**Gallus gallus SRF-dependent transcription regulation-associated protein (SRFBP1)**

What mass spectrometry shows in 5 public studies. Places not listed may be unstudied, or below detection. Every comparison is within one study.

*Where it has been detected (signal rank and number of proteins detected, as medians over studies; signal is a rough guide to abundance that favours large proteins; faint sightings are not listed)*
- bursa of Fabricius (Gallus gallus with Reticuloendotheliosis virus) — rank 3000 of 5600 (1 study)
- DT40 cells — rank 3200 of 6100 (1 study)
- midbrain — rank 3500 of 5800 (1 study)
- chondrogenic micromass culture — rank 4000 of 5900 (1 study)

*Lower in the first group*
- day 15 vs day 1 of chondrogenic culture [chondrogenic micromass cultures from chicken embryonic limb bud chondroprogenitor cells]: 5x (n=3)

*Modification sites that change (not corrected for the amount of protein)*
- S246+S252 phosphorylation (A0A3Q2TUK9): 4 h incubation at 37.8 °C vs diapause [chicken embryos (blastoderm)]: 1.5x higher (n=3)
- S252 phosphorylation (A0A3Q2TUK9): 4 h incubation at 37.8 °C vs diapause [chicken embryos (blastoderm)]: 1.4x higher (n=3)